Uncharacterized protein (CHLRE_01g020350v5), Chlamydomonas reinhardtii

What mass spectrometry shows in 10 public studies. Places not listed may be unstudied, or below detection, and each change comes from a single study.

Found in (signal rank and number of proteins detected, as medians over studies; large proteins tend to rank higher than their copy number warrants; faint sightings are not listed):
- cultured cells: rank 670 of 3100 (8 studies, middle half 490 to 850)

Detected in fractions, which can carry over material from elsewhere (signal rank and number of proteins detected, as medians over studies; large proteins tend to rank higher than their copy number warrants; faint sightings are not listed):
- cultured cells, membranes: rank 270 of 1800 (1 study)
- cultured cells, thylakoids: rank 530 of 2200 (1 study)